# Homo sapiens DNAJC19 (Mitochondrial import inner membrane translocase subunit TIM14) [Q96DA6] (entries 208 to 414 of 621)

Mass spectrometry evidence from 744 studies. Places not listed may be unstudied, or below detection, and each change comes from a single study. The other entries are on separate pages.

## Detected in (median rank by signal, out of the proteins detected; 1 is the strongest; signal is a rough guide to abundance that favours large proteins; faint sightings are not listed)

  T-REx-293 cells: no. 3100 of 8900 (1 study)
  iPSC-derived cardiac cells: no. 2700 of 6800 (1 study)
  HepG2 cells: no. 2700 of 6700 (17 studies, middle half 1800 to 3100)
  MelJuSo cells: no. 2600 of 6700 (1 study)
  TEX cells: no. 2700 of 6800 (1 study)
  MEG-01 cells: no. 2800 of 7300 (2 studies, 2500 to 3100)
  MM.1S cells: no. 2400 of 5600 (8 studies, middle half 1800 to 3300)
  H9 embryonic stem cells: no. 2200 of 4600 (1 study)
  SF188 cells: no. 1700 of 2800 (1 study)
  liver metastasis: no. 2700 of 7000 (1 study)
  pancreas: no. 2600 of 6400 (2 studies, 1300 to 3900)
  soleus muscle: no. 2000 of 3600 (1 study)
  QBI-293 cells: no. 2700 of 7000 (1 study)
  A-498 cells: no. 2800 of 7400 (1 study)
  jejunal enterocytes: no. 2600 of 6200 (1 study)
  pancreatic ductal adenocarcinoma xenograft (Homo sapiens with Mus musculus): no. 1800 of 2800 (1 study)
  hepatic progenitor cells: no. 1900 of 3400 (1 study)
  amniotic fluid cells: no. 1700 of 2700 (1 study)
  HSC-6 cells: no. 1900 of 3200 (1 study)
  muscle-tendon tissue: no. 1800 of 3000 (1 study)
  prostate cancer organoids: no. 2800 of 7100 (1 study)
  KG-1 cells: no. 2600 of 6000 (1 study)
  A549 cells (Homo sapiens with Influenza A virus): no. 3100 of 8800 (2 studies, 2500 to 3800)
  BT-20 cells: no. 2600 of 6000 (2 studies, 2500 to 2700)
  SK-HEP-1 cells: no. 2000 of 3600 (1 study)
  hepatocytes: no. 2300 of 4800 (4 studies, 1400 to 3500)
  substantia nigra: no. 2400 of 5000 (2 studies, 1400 to 3400)
  HBLAK cells: no. 1700 of 2400 (1 study)
  PLB-985 cells: no. 2600 of 5900 (1 study)
  gingival fibroblasts (Homo sapiens with Human alphaherpesvirus 1): no. 2500 of 5200 (1 study)
  EBC-1 cells: no. 2900 of 7100 (1 study)
  CD4+ T cells: no. 3000 of 7700 (2 studies, 1100 to 4900)
  chronic lymphocytic leukemia cells: no. 2200 of 4000 (2 studies, 2000 to 2400)
  AMO-1 cells: no. 2100 of 3900 (2 studies, 1200 to 3100)
  testis: no. 2600 of 5700 (1 study)
  diffuse intrinsic pontine glioma cells: no. 2000 of 3300 (1 study)
  glioblastoma cells: no. 2900 of 7200 (3 studies, 2900 to 4800)
  cultured cancer cells: no. 3100 of 8300 (1 study)
  ME-1 cells: no. 2600 of 5800 (1 study)
  AGS cells: no. 2500 of 5300 (3 studies, 2000 to 3400)
  UT-7 cells: no. 2600 of 5900 (1 study)
  HAP1 cells: no. 2900 of 7100 (10 studies, middle half 1900 to 3400)
  HT-1080 cells: no. 3100 of 8200 (3 studies, 1800 to 3200)
  MKL-1 cells (Homo sapiens with Merkel cell polyomavirus): no. 2200 of 3900 (1 study)
  HFF-1 cells: no. 2500 of 5400 (3 studies, 2200 to 3500)
  lung: no. 3200 of 8800 (3 studies, 3100 to 4000)
  HL-60 cells: no. 2600 of 5500 (2 studies, 1500 to 3600)
  cardiac endothelial cells: no. 3200 of 8400 (1 study)
  white matter: no. 2900 of 6900 (1 study)
  hippocampus: no. 2200 of 4100 (2 studies, 1800 to 2700)
  breast tumor: no. 2400 of 4600 (3 studies, 990 to 2600)
  HUVEC: no. 3000 of 7500 (4 studies, 2000 to 3700)
  AML cells: no. 2700 of 5800 (4 studies, 2200 to 2800)
  brain: no. 2500 of 4900 (4 studies, 1100 to 3600)
  pancreatic cancer cells: no. 2800 of 6300 (3 studies, 2100 to 4200)
  SET-2 cells: no. 2700 of 5900 (1 study)
  iPSC-derived astrocytes (Homo sapiens with JC polyomavirus): no. 3100 of 7600 (1 study)
  SK-OV-3 cells: no. 2200 of 3900 (3 studies, 480 to 3000)
  hESC-derived organoids: no. 3000 of 7200 (1 study)
  THP-1 macrophages (Homo sapiens with Vaccinia virus): no. 3000 of 7200 (1 study)
  DKFZ-BT40 cells: no. 2700 of 5600 (1 study)
  WM239A cells: no. 3000 of 7200 (1 study)
  NB4 cells: no. 2800 of 6000 (1 study)
  2102Ep cells: no. 2000 of 3200 (1 study)
  exocrine pancreas: no. 3000 of 6700 (1 study)
  CD8+ CAR-T cells: no. 2900 of 6400 (1 study)
  medulloblastoma tumor: no. 3300 of 8300 (1 study)
  stem cell-derived islets: no. 2500 of 4700 (1 study)
  induced hepatocytes: no. 2800 of 5900 (1 study)
  cancer cell lines: no. 3000 of 6900 (2 studies, 2000 to 4100)
  SU.86.86 cells: no. 3200 of 7900 (1 study)
  MDA-MB-231-LM2 cells: no. 2700 of 5600 (1 study)
  Kasumi-1 cells: no. 2800 of 5900 (1 study)
  HT-29 cells: no. 3200 of 7500 (5 studies, 760 to 4000)
  1321N1 cells: no. 3800 of 11000 (1 study)
  LP-1 cells: no. 3300 of 8100 (1 study)
  RS4;11 cells: no. 2800 of 5800 (1 study)
  keratinocytes: no. 2300 of 4000 (5 studies, 1900 to 3000)
  Huh7 xenograft tumor (Homo sapiens with Mus musculus): no. 2400 of 4400 (1 study)
  OVCAR-8 cells: no. 3000 of 6600 (1 study)
  OMM2.3 cells: no. 2100 of 3300 (1 study)
  pheochromocytoma cells: no. 2200 of 3600 (1 study)
  neuroblastoma cells: no. 2300 of 3800 (1 study)
  GSC456 glioblastoma stem cells: no. 3100 of 7000 (1 study)
  limbal epithelial stem cells: no. 2400 of 4100 (1 study)
  T cells: no. 2400 of 4200 (6 studies, 1100 to 2700)
  colorectal tumor: no. 3300 of 8000 (2 studies, 2800 to 3900)
  cartilage chondrocytes: no. 2100 of 3100 (1 study)
  A549 cells: no. 3200 of 7400 (15 studies, middle half 2500 to 4200)
  OPM-2 cells: no. 3400 of 8100 (1 study)
  dermal microvascular endothelial cells: no. 3100 of 6700 (2 studies, 1900 to 4300)
  skin fibroblasts: no. 3100 of 6700 (2 studies, 2600 to 3600)
  NCI-H660 cells: no. 3700 of 9500 (1 study)
  bone marrow mesenchymal stromal cells: no. 2600 of 4800 (2 studies, 2000 to 3300)
  DKFZ-BT66 cells: no. 2900 of 5700 (1 study)
  LS1034 cells: no. 3400 of 7900 (1 study)
  HCT-15 cells: no. 2900 of 5900 (2 studies, 2600 to 3200)
  DAOY cells: no. 2900 of 5900 (2 studies, 2700 to 3100)
  kidney tubules: no. 2700 of 5000 (1 study)
  A375 cells: no. 3000 of 6100 (9 studies, middle half 2800 to 3200)
  OECM-1 cells: no. 3100 of 6700 (1 study)
  T24 cells: no. 3400 of 7700 (2 studies, 2800 to 3900)
  MDA-MB-231 cells: no. 2900 of 5600 (19 studies, middle half 2000 to 3300)
  HCT116 cells: no. 3100 of 6500 (20 studies, middle half 2400 to 3400)
  skeletal muscle myotubes: no. 2200 of 3300 (1 study)
  THP-1 cells: no. 3000 of 6100 (7 studies, 1700 to 3500)
  hepatic stellate cells: no. 3100 of 6400 (1 study)
  iPSC-derived astrocytes: no. 3200 of 6800 (3 studies, 3000 to 3200)
  AC16 cells: no. 3100 of 6500 (2 studies, 2700 to 3600)
  SiHa cells (Homo sapiens with Human papillomavirus type 16): no. 2400 of 3900 (1 study)
  SIG-M5 cells: no. 3000 of 5800 (1 study)
  embryoid bodies: no. 3300 of 7200 (1 study)
  BeWo b30 cells: no. 2500 of 4000 (1 study)
  lung adenocarcinoma cells: no. 3300 of 7100 (2 studies, 2900 to 3700)
  KG-1a cells: no. 3000 of 6000 (1 study)
  MOLM-13 cells: no. 3400 of 7600 (2 studies)
  umbilical vein endothelial cells: no. 2900 of 5500 (4 studies, 1900 to 4500)
  DLD-1 cells: no. 3200 of 6600 (5 studies, 2200 to 3400)
  BT-549 cells: no. 3300 of 7200 (2 studies, 3000 to 3700)
  COR-L24 cells: no. 3600 of 8500 (1 study)
  KYSE-270 cells: no. 3600 of 8300 (1 study)
  kidney tubular epithelial cells: no. 3800 of 9200 (1 study)
  OE33 cells: no. 2900 of 5500 (1 study)
  retinal pigment epithelium: no. 3300 of 7100 (1 study)
  bladder cancer cell lines: no. 2800 of 4900 (1 study)
  kidney tubulointerstitium: no. 3300 of 6800 (1 study)
  luminal progenitor cells: no. 3000 of 5800 (1 study)
  iPSC-derived neurons: no. 3400 of 7500 (4 studies, 2200 to 4000)
  ABC-1 cells: no. 2300 of 3300 (1 study)
  skin: no. 2900 of 5200 (1 study)
  melanoma: no. 3400 of 7300 (1 study)
  CD34+ hematopoietic stem/progenitor cells: no. 3300 of 7000 (1 study)
  OCI-AML2 cells: no. 2900 of 5200 (2 studies, 2700 to 3100)
  iPSC-derived neural cells: no. 3600 of 8300 (1 study)
  iPSC-derived endothelial cells: no. 3300 of 6700 (1 study)
  osteosarcoma cells: no. 3400 of 7100 (1 study)
  colon goblet cells: no. 3300 of 6800 (1 study)
  pancreatic stellate cells: no. 2600 of 4200 (1 study)
  Panc-1 cells: no. 3600 of 7800 (3 studies, 2100 to 3800)
  myocardium: no. 3100 of 6000 (1 study)
  U1 cells (Homo sapiens with Human immunodeficiency virus 1): no. 3300 of 6400 (1 study)
  peripheral blood mononuclear cells: no. 3100 of 5900 (2 studies, 3000 to 3200)
  SKM-1 cells: no. 3100 of 6000 (1 study)
  liver spheroids: no. 3100 of 5900 (1 study)
  HPNE cells: no. 2900 of 4900 (1 study)
  GAMG cells: no. 3500 of 7400 (1 study)
  SK-N-BE(2) cells (Homo sapiens with Human alphaherpesvirus 3): no. 3100 of 5600 (1 study)
  peripheral blood leukemia cells: no. 3100 of 5600 (3 studies, 3000 to 3200)
  coronary artery endothelial cells: no. 2800 of 4800 (2 studies, 2500 to 3200)
  ovarian tumor: no. 3700 of 8100 (2 studies, 3400 to 4100)
  mesenchymal stem cells: no. 3400 of 6900 (2 studies, 3000 to 3900)
  U-937 cells: no. 3300 of 6400 (3 studies, 3100 to 3800)
  LM2 cells: no. 3600 of 7400 (1 study)
  acute myeloid leukemia cells: no. 2700 of 4300 (1 study)
  giant cell tumor of bone cells: no. 3500 of 7000 (1 study)
  liver: no. 3000 of 5000 (4 studies, 2600 to 3300)
  SaOS-2 cells: no. 3500 of 7000 (1 study)
  coronary artery smooth muscle cells: no. 2700 of 4000 (1 study)
  vertebra: no. 3200 of 5700 (1 study)
  medulloblastoma: no. 3700 of 7700 (2 studies, 3200 to 4100)
  HEL92.1.7 cells: no. 3200 of 5800 (1 study)
  HFF-1 cells (Homo sapiens with Human betaherpesvirus 5): no. 3000 of 5100 (1 study)
  bronchoalveolar lavage fluid: no. 2900 of 4600 (1 study)
  SNU-423 cells: no. 3400 of 6600 (1 study)
  THP-1 macrophages: no. 3100 of 5600 (4 studies, 610 to 3600)
  SUM159PT cells: no. 3200 of 5600 (3 studies, 2300 to 3200)
  frontal cortex: no. 3100 of 5500 (2 studies, 2300 to 4000)
  HEL cells: no. 3100 of 5500 (1 study)
  tumor pericytes: no. 3200 of 5600 (1 study)
  ML-2 cells: no. 3200 of 5800 (1 study)
  skull: no. 3000 of 5100 (1 study)
  PNT1A cells: no. 3100 of 5300 (1 study)
  transplanted colon organoids: no. 2900 of 4700 (1 study)
  thoracic aorta: no. 3500 of 6800 (1 study)
  intestinal organoid monolayers (Homo sapiens with microbial community): no. 3400 of 6300 (1 study)
  H4 cells: no. 3100 of 5100 (1 study)
  MRC-5 cells: no. 3300 of 5900 (1 study)
  kidney cortex: no. 3400 of 6200 (1 study)
  A673 cells: no. 3400 of 6300 (1 study)
  iPSC-derived midbrain progenitor cells: no. 3500 of 6700 (1 study)
  thyroid gland: no. 2700 of 4000 (1 study)
  MDA-MB-468 cells: no. 3500 of 6700 (3 studies, 3000 to 4400)
  nasal epithelium ALI culture (Homo sapiens with Severe acute respiratory syndrome coronavirus 2): no. 2800 of 4300 (1 study)
  brain microvascular endothelial cells: no. 3100 of 5100 (4 studies, 2400 to 3500)
  A375R cells: no. 3300 of 5600 (1 study)
  NCI-H929 cells: no. 4000 of 8500 (1 study)
  jejunal mucosa: no. 3500 of 6400 (1 study)
  jejunal enteroids: no. 3600 of 6700 (1 study)
  RKO cells: no. 3700 of 7100 (4 studies, 1800 to 4500)
  SW1990 cells: no. 3600 of 7000 (1 study)
  Mono-Mac-6 cells: no. 3400 of 6000 (1 study)
  fibroblasts (Homo sapiens with Human betaherpesvirus 5): no. 3600 of 6900 (1 study)
  SKOV3-IP1 cells: no. 3500 of 6300 (1 study)
  dermal fibroblasts: no. 3300 of 5700 (4 studies, 2700 to 4300)
  143B cells: no. 3000 of 4500 (1 study)
  osteoblasts: no. 3700 of 7100 (1 study)
  HMy2.C1R cells: no. 3900 of 7700 (1 study)
  midbrain organoids: no. 3500 of 6300 (1 study)
  A549-hACE2 cells (Homo sapiens with Severe acute respiratory syndrome coronavirus 2): no. 3600 of 6700 (1 study)
  iPSC-derived cortical neurons: no. 3300 of 5500 (2 studies, 3100 to 3400)
  naive pluripotent stem cells: no. 2900 of 4300 (1 study)
  AC16 cells (Homo sapiens with Severe acute respiratory syndrome coronavirus 2): no. 2900 of 4400 (1 study)
  PL-21 cells: no. 3400 of 5700 (1 study)
  OCI-Ly1 cells: no. 4000 of 7900 (1 study)
  pluripotent stem cells: no. 3400 of 5600 (1 study)
  cardiac organoids: no. 3300 of 5200 (2 studies, 2700 to 3800)
  MRC-5 cells (Homo sapiens with Simian adenovirus Y25 with Severe acute respiratory syndrome coronavirus 2): no. 3500 of 5900 (1 study)